**PE 42:8**

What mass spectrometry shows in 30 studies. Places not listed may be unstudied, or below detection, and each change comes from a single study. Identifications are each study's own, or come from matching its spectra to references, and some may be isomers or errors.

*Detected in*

• liver (Mus musculus) [6 studies]
• retina (Mus musculus) [3 studies]
• Huh-7 Lok cells (Homo sapiens) [2 studies]
• brain (Mus musculus) [2 studies]
• kidney (Mus musculus) [2 studies]
• sciatic nerve (Mus musculus) [2 studies]
• blood plasma (Mus musculus) [2 studies]
• skeletal muscle (Mus musculus) [2 studies]
• whole body (Haemonchus contortus) [1 study]
• Huh7 cells (Homo sapiens) [1 study]
• BT-549 cells (Homo sapiens) [1 study]
• blood plasma (Homo sapiens) [1 study]
• prostate (Homo sapiens) [1 study]
• 22Rv1 cells (Homo sapiens) [1 study]
• frontal cortex (Homo sapiens) [1 study]
• adrenal gland (Mus musculus) [1 study]
• brown adipose tissue (Mus musculus) [1 study]
• eye (Mus musculus) [1 study]
• dorsal root ganglion (Mus musculus) [1 study]
• epididymal adipose tissue (Mus musculus) [1 study]
• cerebral cortex (Mus musculus) [1 study]
• lung (Mus musculus) [1 study]
• lung (Mus musculus with Mycobacterium tuberculosis) [1 study]
• spinal cord (Mus musculus) [1 study]
• blood serum (Mus musculus) [1 study]
• heart (Mus musculus) [1 study]
• mPDAC1 cells (Mus musculus) [1 study]
• pancreatic cancer cells (Mus musculus) [1 study]
• cultured cells (Trypanosoma brucei brucei) [1 study]

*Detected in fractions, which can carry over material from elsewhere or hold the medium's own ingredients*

• corpus luteum, lipid droplets (Bos taurus) [1 study]
• frontal cortex, extracellular vesicles (Homo sapiens) [1 study]
• skeletal muscle, mitochondria (Mus musculus) [1 study]
• gastrocnemius muscle, mitochondria (Rattus norvegicus) [1 study]

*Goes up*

• liver of male C57BL/6J mice; aged (112 weeks) vs young (8 weeks): 1.6x (n=5)

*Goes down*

• spinal cord of Plp1-iCKO-Myrf mice; Cre-positive (Myrf loss) vs Cre-negative, 18 weeks after tamoxifen: 1.6x (n=8)
• left supraspinatus muscle of rats; 60 days after rotator cuff tear vs before tear: 1.5x (n=5)